Suppressor of glycerol defect protein 1 (sgd1) in Schizosaccharomyces pombe

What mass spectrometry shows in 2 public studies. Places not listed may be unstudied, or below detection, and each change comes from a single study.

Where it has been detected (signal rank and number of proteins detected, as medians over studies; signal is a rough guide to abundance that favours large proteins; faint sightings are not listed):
• cultured cells	#2500 of 3600 (1 study)

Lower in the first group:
• phosphate-free medium for 8 h vs before starvation [Schizosaccharomyces pombe whole-cell lysates]: 1.7×
• phosphate-free medium for 12 h vs before starvation [Schizosaccharomyces pombe whole-cell lysates]: 2.2×
• phosphate-free medium for 24 h vs before starvation [Schizosaccharomyces pombe whole-cell lysates]: 2.6×